**BT_0771 (1,4-alpha-glucan branching enzyme (EC 2.4.1.18)), Bacteroides thetaiotaomicron**

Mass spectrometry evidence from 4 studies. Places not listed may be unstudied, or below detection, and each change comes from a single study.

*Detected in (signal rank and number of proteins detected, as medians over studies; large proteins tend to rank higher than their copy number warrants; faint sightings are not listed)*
• cultured cells	#450 of 1900 (4 studies, 430 to 690)
• cultured cells (Bacteroides thetaiotaomicron with Agathobacter rectalis)	#780 of 2000 (1 study)

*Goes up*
• rokA (glucokinase) deletion vs wild type, in whole cells of Bacteroides thetaiotaomicron VPI-5482: 1.7× (n=5)
• rokA deletion in ppGpp0 background vs ppGpp0 alone, in whole cells of Bacteroides thetaiotaomicron VPI-5482: 1.8× (n=6)